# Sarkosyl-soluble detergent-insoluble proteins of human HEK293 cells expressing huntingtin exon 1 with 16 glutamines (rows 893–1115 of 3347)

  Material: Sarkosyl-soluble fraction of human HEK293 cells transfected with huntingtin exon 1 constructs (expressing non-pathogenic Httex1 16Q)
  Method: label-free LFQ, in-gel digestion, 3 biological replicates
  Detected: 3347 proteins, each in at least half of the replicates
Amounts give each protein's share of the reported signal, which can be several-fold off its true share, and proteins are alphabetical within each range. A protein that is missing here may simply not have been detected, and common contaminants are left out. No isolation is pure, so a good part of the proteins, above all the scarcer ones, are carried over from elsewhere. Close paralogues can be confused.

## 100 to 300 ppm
Actin-related protein 3 (ACTR3): annotated in: cytoplasm and cytoskeleton; RNA demethylase ALKBH5 (ALKBH5): annotated in: nucleus; Actin-related protein 2/3 complex subunit 2 (ARPC2): annotated in: cytoplasm and cytoskeleton; Ataxin-2-like protein (ATXN2L): annotated in: membrane and cytoplasm; Cell division control protein 42 homolog (CDC42): annotated in: cell membrane and cytoplasm; Elongin-B (ELOB): annotated in: nucleus; Heterogeneous nuclear ribonucleoprotein U-like protein 1 (HNRNPUL1): annotated in: nucleus; Importin subunit alpha-5 (KPNA1): annotated in: cytoplasm and nucleus; Ragulator complex protein LAMTOR3 (LAMTOR3): annotated in: late endosome membrane; Ragulator complex protein LAMTOR5 (LAMTOR5): annotated in: lysosome and cytoplasm; L-lactate dehydrogenase A chain (LDHA): annotated in: cytoplasm; Lon protease homolog, mitochondrial (LONP1): annotated in: mitochondrion; DNA mismatch repair protein Msh3 (MSH3); Metaxin-2 (MTX2): annotated in: mitochondrion; Unconventional myosin-Id (MYO1D): annotated in: cytoplasm and perikaryon; N-alpha-acetyltransferase 50 (NAA50): annotated in: cytoplasm and nucleus; Nucleosome assembly protein 1-like 1 (NAP1L1): annotated in: nucleus and melanosome; 28S rRNA (cytosine-C(5))-methyltransferase (NSUN5): annotated in: nucleus and nucleolus; Ribonucleases P/MRP protein subunit POP1 (POP1): annotated in: nucleus and nucleolus; Polyglutamine-binding protein 1 (PQBP1): annotated in: nucleus and cytoplasmic granule; Ribosomal RNA processing protein 36 homolog (RRP36): annotated in: nucleus and nucleolus; Sex comb on midleg-like protein 2 (SCML2): annotated in: nucleus.
Paired amphipathic helix protein Sin3a (SIN3A): annotated in: nucleus and nucleolus; Ribosome biogenesis protein SLX9 homolog (SLX9): annotated in: nucleus and nucleolus; SWI/SNF-related matrix-associated actin-dependent regulator of chromatin subfamily D member 1 (SMARCD1): annotated in: nucleus; Telomeric repeat-binding factor 2-interacting protein 1 (TERF2IP): annotated in: nucleus and cytoplasm; Alpha-taxilin (TXLNA); WD repeat-containing protein 74 (WDR74): annotated in: nucleus and nucleolus; Zinc finger MYM-type protein 4 (ZMYM4); Zinc finger protein 22 (ZNF22): annotated in: nucleus; Zinc finger protein 346 (ZNF346): annotated in: nucleus and nucleolus.

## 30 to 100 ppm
ATP-binding cassette sub-family D member 3 (ABCD3): annotated in: peroxisome; ATP-binding cassette sub-family E member 1 (ABCE1): annotated in: cytoplasm and mitochondrion; Actin, alpha cardiac muscle 1 (ACTC1/ACTG2/ACTA2/…): annotated in: cytoplasm and cytoskeleton; A-kinase anchor protein 8 (AKAP8): annotated in: nucleus and nucleolus; Fructose-bisphosphate aldolase A (ALDOA): annotated in: cytoplasm and myofibril; AP-2 complex subunit beta (AP2B1): annotated in: cell membrane and membrane; ADP-ribosylation factor 1 (ARF1/ARF3): annotated in: Golgi and synapse; AT-rich interactive domain-containing protein 1A (ARID1A): annotated in: nucleus; Actin-related protein 2/3 complex subunit 3 (ARPC3): annotated in: cytoplasm and cytoskeleton; ATP synthase F(1) complex subunit beta, mitochondrial (ATP5F1B): annotated in: mitochondrion; V-type proton ATPase subunit d 1 (ATP6V0D1): annotated in: membrane and lysosome; V-type proton ATPase subunit B, brain isoform (ATP6V1B2): annotated in: apical cell membrane and melanosome; BAG family molecular chaperone regulator 2 (BAG2); Bromodomain adjacent to zinc finger domain protein 2A (BAZ2A): annotated in: nucleus and nucleolus; BCL-6 corepressor (BCOR): annotated in: nucleus; Bromodomain-containing protein 1 (BRD1): annotated in: nucleus and chromosome; Bromodomain-containing protein 3 (BRD3): annotated in: nucleus and chromosome; Bromodomain-containing protein 4 (BRD4): annotated in: nucleus and chromosome; UPF0488 protein C8orf33 (C8orf33); F-actin-capping protein subunit alpha-1 (CAPZA1): annotated in: cytoplasm and cytoskeleton; Thyroid transcription factor 1-associated protein 26 (CCDC59): annotated in: nucleus.
T-complex protein 1 subunit gamma (CCT3): annotated in: cytoplasm; T-complex protein 1 subunit zeta (CCT6A): annotated in: cytoplasm; T-complex protein 1 subunit eta (CCT7): annotated in: cytoplasm; CD2 antigen cytoplasmic tail-binding protein 2 (CD2BP2): annotated in: cytoplasm and nucleus; Cell division cycle protein 23 homolog (CDC23); Cell division cycle protein 27 homolog (CDC27): annotated in: nucleus and cytoplasm; Pre-mRNA-processing factor 17 (CDC40): annotated in: nucleus; Sororin (CDCA5): annotated in: nucleus and chromosome; Cyclin-dependent kinase 11B (CDK11B): annotated in: cytoplasm and nucleus; Cyclin-dependent kinase 12 (CDK12): annotated in: nucleus; Major centromere autoantigen B (CENPB): annotated in: nucleus and chromosome; Centrosomal protein of 131 kDa (CEP131): annotated in: cytoplasm and cytoskeleton; Cofilin-2 (CFL2): annotated in: nucleus and cytoplasm; Chromatin assembly factor 1 subunit A (CHAF1A): annotated in: nucleus; Chromodomain-helicase-DNA-binding protein 1 (CHD1): annotated in: nucleus and cytoplasm; Cip1-interacting zinc finger protein (CIZ1): annotated in: nucleus; Creatine kinase B-type (CKB): annotated in: cytoplasm and cytosol; Clathrin light chain A (CLTA): annotated in: cytoplasmic vesicle membrane and membrane; CCR4-NOT transcription complex subunit 11 (CNOT11): annotated in: cytoplasm and nucleus; Cytochrome c oxidase subunit 5A, mitochondrial (COX5A): annotated in: mitochondrion; Copine-8 (CPNE8).
Cleavage and polyadenylation specificity factor subunit 4 (CPSF4): annotated in: nucleus; Exportin-2 (CSE1L): annotated in: cytoplasm and nucleus; Casein kinase I isoform alpha (CSNK1A1/CSNK1A1L): annotated in: cytoplasm and cytoskeleton; Cleavage stimulation factor subunit 2 (CSTF2): annotated in: nucleus; Cleavage stimulation factor subunit 2 tau variant (CSTF2T): annotated in: nucleus; C-terminal-binding protein 2 (CTBP2): annotated in: nucleus and synapse; Catenin beta-1 (CTNNB1): annotated in: cytoplasm and nucleus; Catenin delta-1 (CTNND1): annotated in: cell junction and adherens junction; RNA polymerase-associated protein CTR9 homolog (CTR9): annotated in: nucleus; Homeobox protein cut-like 1 (CUX1): annotated in: nucleus; ATP-dependent RNA helicase DHX29 (DHX29): annotated in: cytoplasm; ATP-dependent RNA helicase DHX8 (DHX8): annotated in: nucleus; Exosome complex exonuclease RRP44 (DIS3): annotated in: cytoplasm and nucleus; DnaJ homolog subfamily C member 2 (DNAJC2): annotated in: nucleus and cytoplasm; DnaJ homolog subfamily C member 9 (DNAJC9): annotated in: nucleus and cytoplasm; Polycomb protein EED (EED): annotated in: nucleus and chromosome; Histone-lysine N-methyltransferase EHMT1 (EHMT1): annotated in: nucleus and chromosome; Eukaryotic translation initiation factor 1 (EIF1): annotated in: cytoplasm; Interferon-induced, double-stranded RNA-activated protein kinase (EIF2AK2): annotated in: cytoplasm and nucleus; Eukaryotic translation initiation factor 3 subunit D (EIF3D): annotated in: cytoplasm; Eukaryotic translation initiation factor 3 subunit J (EIF3J): annotated in: cytoplasm.
Eukaryotic translation initiation factor 4B (EIF4B); Eukaryotic translation initiation factor 4E (EIF4E): annotated in: cytoplasm and p-body; Eukaryotic translation initiation factor 4H (EIF4H): annotated in: cytoplasm and perinuclear region; Eukaryotic translation initiation factor 5 (EIF5): annotated in: cytoplasm; E1A-binding protein p400 (EP400): annotated in: nucleus; Eukaryotic peptide chain release factor subunit 1 (ETF1): annotated in: cytoplasm; Constitutive coactivator of PPAR-gamma-like protein 1 (FAM120A): annotated in: cytoplasm and cell membrane; Protein FAM98B (FAM98B): annotated in: nucleus and cytoplasm; rRNA-processing protein FCF1 homolog (FCF1): annotated in: nucleus and nucleolus; UAP56-interacting factor (FYTTD1): annotated in: nucleus and nucleoplasm; GRB10-interacting GYF protein 2 (GIGYF2); Guanine nucleotide-binding protein G(I)/G(S)/G(O) subunit gamma-10 (GNG10): annotated in: cell membrane; Guanine nucleotide-binding protein G(I)/G(S)/G(O) subunit gamma-7 (GNG7): annotated in: cell membrane; Guanine nucleotide-binding protein-like 3-like protein (GNL3L): annotated in: nucleus and nucleolus; General transcription factor 3C polypeptide 3 (GTF3C3): annotated in: nucleus; General transcription factor 3C polypeptide 4 (GTF3C4): annotated in: nucleus; General transcription factor 3C polypeptide 5 (GTF3C5): annotated in: nucleus; Histone deacetylase 2 (HDAC2): annotated in: nucleus and cytoplasm; Vigilin (HDLBP): annotated in: cytoplasm and nucleus; High mobility group protein 20A (HMG20A): annotated in: nucleus; Heterogeneous nuclear ribonucleoprotein L-like (HNRNPLL).
Homeobox protein Hox-B9 (HOXB9): annotated in: nucleus; Insulin-like growth factor 2 mRNA-binding protein 2 (IGF2BP2): annotated in: nucleus and cytoplasm; SOSS complex subunit C (INIP): annotated in: nucleus; Integrator complex subunit 3 (INTS3): annotated in: nucleus and cytoplasm; Ras GTPase-activating-like protein IQGAP1 (IQGAP1): annotated in: cell membrane and nucleus; Isochorismatase domain-containing protein 1 (ISOC1); Lysine--tRNA ligase (KARS1): annotated in: cytoplasm and cytosol; Lysine-specific histone demethylase 1A (KDM1A): annotated in: nucleus and chromosome; Lysine-specific demethylase 2A (KDM2A): annotated in: nucleus and nucleoplasm; Kinesin-like protein KIF14 (KIF14): annotated in: nucleus and cytoplasm; Kinesin-like protein KIF22 (KIF22): annotated in: nucleus and cytoplasm; Kinesin-like protein KIF23 (KIF23): annotated in: nucleus and cytoplasm; Kinesin-like protein KIF2A (KIF2A): annotated in: cytoplasm and cytoskeleton; Chromosome-associated kinesin KIF4A (KIF4A): annotated in: nucleus and cytoplasm; Ragulator complex protein LAMTOR1 (LAMTOR1): annotated in: lysosome and late endosome membrane; Ragulator complex protein LAMTOR2 (LAMTOR2): annotated in: late endosome membrane and lysosome; Leucine--tRNA ligase, cytoplasmic (LARS1): annotated in: cytoplasm; Protein lin-28 homolog B (LIN28B): annotated in: nucleus and nucleolus; Protein LLP homolog (LLPH): annotated in: nucleus and nucleolus; Leucine-rich PPR motif-containing protein, mitochondrial (LRPPRC): annotated in: mitochondrion and nucleus; U6 snRNA-associated Sm-like protein LSm3 (LSM3): annotated in: nucleus.
Microtubule-associated protein 4 (MAP4): annotated in: cytoplasm and cytoskeleton; Methyl-CpG-binding domain protein 3 (MBD3): annotated in: nucleus and chromosome; Germinal-center associated nuclear protein (MCM3AP): annotated in: nucleus and nuclear pore complex; Chromatin modification-related protein MEAF6 (MEAF6): annotated in: nucleus and nucleolus; Mortality factor 4-like protein 2 (MORF4L2): annotated in: nucleus; DNA mismatch repair protein Msh6 (MSH6): annotated in: nucleus and chromosome; Metastasis-associated protein MTA2 (MTA2): annotated in: nucleus; Poly(A) RNA polymerase, mitochondrial (MTPAP): annotated in: cytoplasm and mitochondrion; c-Myc-binding protein (MYCBP): annotated in: cytoplasm and nucleus; Myosin-10 (MYH10): annotated in: cell projection and lamellipodium; Myosin-9 (MYH9): annotated in: cytoplasm and cytoskeleton; Unconventional myosin-Ib (MYO1B); Nuclear cap-binding protein subunit 3 (NCBP3): annotated in: nucleus and cytoplasm; Nipped-B-like protein (NIPBL): annotated in: nucleus and chromosome; Nucleolar protein 12 (NOL12): annotated in: nucleus and nucleolus; COUP transcription factor 1 (NR2F1): annotated in: nucleus; Histone-lysine N-methyltransferase NSD2 (NSD2): annotated in: nucleus and chromosome; Non-structural maintenance of chromosomes element 3 homolog (NSMCE3): annotated in: cytoplasm and nucleus; Non-structural maintenance of chromosomes element 4 homolog A (NSMCE4A): annotated in: nucleus and chromosome; Endonuclease III-like protein 1 (NTHL1): annotated in: nucleus and mitochondrion; Nucleoporin p58/p45 (NUP58): annotated in: nucleus and nuclear pore complex.
RNA polymerase II-associated factor 1 homolog (PAF1): annotated in: nucleus; Protein PALS2 (PALS2): annotated in: membrane; Poly(A)-specific ribonuclease PARN (PARN): annotated in: nucleus and cytoplasm; PCI domain-containing protein 2 (PCID2): annotated in: cytoplasm and nucleus; Protein disulfide-isomerase A3 (PDIA3): annotated in: endoplasmic reticulum and melanosome; Polyhomeotic-like protein 2 (PHC2): annotated in: nucleus; PIN2/TERF1-interacting telomerase inhibitor 1 (PINX1): annotated in: nucleus and nucleolus; DNA-directed RNA polymerase I subunit RPA43 (POLR1F): annotated in: nucleus and nucleolus; DNA-directed RNA polymerase II subunit RPB7 (POLR2G): annotated in: nucleus; Ribonuclease P protein subunit p29 (POP4): annotated in: nucleus and nucleolus; Ribonuclease P protein subunit p20 (POP7): annotated in: nucleus and nucleolus; Periphilin-1 (PPHLN1): annotated in: nucleus and cytoplasm; Peptidyl-prolyl cis-trans isomerase E (PPIE): annotated in: nucleus; Peptidyl-prolyl cis-trans isomerase-like 1 (PPIL1): annotated in: nucleus; Protein phosphatase 1 regulatory subunit 12A (PPP1R12A): annotated in: cytoplasm and cytoskeleton; Neurabin-2 (PPP1R9B): annotated in: cytoplasm and cytoskeleton; Protein regulator of cytokinesis 1 (PRC1): annotated in: nucleus and cytoplasm; Peroxiredoxin-2 (PRDX2): annotated in: cytoplasm; Thioredoxin-dependent peroxide reductase, mitochondrial (PRDX3): annotated in: mitochondrion and cytoplasm; Peroxiredoxin-6 (PRDX6): annotated in: cytoplasm and lysosome; Interferon-inducible double-stranded RNA-dependent protein kinase activator A (PRKRA): annotated in: cytoplasm and perinuclear region.
Protein arginine N-methyltransferase 1 (PRMT1): annotated in: nucleus and nucleoplasm; Pre-mRNA-splicing factor 38B (PRPF38B): annotated in: nucleus; Protein PRRC2A (PRRC2A): annotated in: cytoplasm and nucleus; Rac GTPase-activating protein 1 (RACGAP1): annotated in: nucleus and cytoplasm; Ran-specific GTPase-activating protein (RANBP1); E3 ubiquitin-protein ligase RBBP6 (RBBP6): annotated in: nucleus and nucleolus; Ribosomal biogenesis factor (RBIS): annotated in: nucleus and nucleolus; RNA-binding protein 45 (RBM45): annotated in: cytoplasm and nucleus; Replication factor C subunit 1 (RFC1): annotated in: nucleus; Ribosomal oxygenase 2 (RIOX2): annotated in: nucleus and nucleolus; Ribosomal protein uL24-like (RPL26L1); Dolichyl-diphosphooligosaccharide--protein glycosyltransferase subunit 2 (RPN2): annotated in: endoplasmic reticulum; Ribonuclease P protein subunit p14 (RPP14): annotated in: nucleus and nucleolus; Ribonuclease P protein subunit p38 (RPP38): annotated in: nucleus and nucleolus; Protein SET (SET): annotated in: cytoplasm and cytosol; Superkiller complex protein 8 (SKIC8): annotated in: nucleus and cytoplasm; SRA stem-loop-interacting RNA-binding protein, mitochondrial (SLIRP): annotated in: mitochondrion and nucleus; SWI/SNF complex subunit SMARCC2 (SMARCC2): annotated in: nucleus; SWI/SNF-related matrix-associated actin-dependent regulator of chromatin subfamily D member 2 (SMARCD2): annotated in: nucleus; Synaptosomal-associated protein 23 (SNAP23): annotated in: cell membrane and synapse; U11/U12 small nuclear ribonucleoprotein 35 kDa protein (SNRNP35): annotated in: nucleus.
28S rRNA (uridine-N(3))-methyltransferase (SPOUT1): annotated in: cytoplasm and cytoskeleton; S1 RNA-binding domain-containing protein 1 (SRBD1); Splicing regulatory glutamine/lysine-rich protein 1 (SREK1): annotated in: nucleus; Translocon-associated protein subunit alpha (SSR1): annotated in: endoplasmic reticulum; Polycomb protein SUZ12 (SUZ12): annotated in: nucleus; Transcription factor AP-2-alpha (TFAP2A): annotated in: nucleus; THO complex subunit 3 (THOC3): annotated in: nucleus; Target of EGR1 protein 1 (TOE1): annotated in: nucleus and nucleolus; Tropomyosin alpha-4 chain (TPM4): annotated in: cytoplasm and cytoskeleton; Transcription termination factor 2 (TTF2): annotated in: cytoplasm and nucleus; Tubulin beta chain (TUBB): annotated in: cytoplasm and cytoskeleton; Thioredoxin-like protein 4A (TXNL4A): annotated in: nucleus; Regulator of nonsense transcripts 3B (UPF3B): annotated in: nucleus and cytoplasm; Ubiquitin carboxyl-terminal hydrolase 36 (USP36): annotated in: nucleus and nucleolus; U3 small nucleolar RNA-associated protein 25 homolog (UTP25): annotated in: nucleus and nucleolus; Non-selective voltage-gated ion channel VDAC1 (VDAC1): annotated in: mitochondrion and cell membrane; Protein Wiz (WIZ): annotated in: nucleus; DNA repair protein XRCC1 (XRCC1): annotated in: nucleus and chromosome; 14-3-3 protein eta (YWHAH); Zinc finger CCCH domain-containing protein 13 (ZC3H13): annotated in: nucleus and nucleoplasm; Zinc finger C3HC-type protein 1 (ZC3HC1): annotated in: nucleus.
Zinc fingers and homeoboxes protein 2 (ZHX2): annotated in: nucleus; Zinc finger matrin-type protein 2 (ZMAT2): annotated in: nucleus; Zinc finger protein 593 (ZNF593): annotated in: nucleus and nucleolus.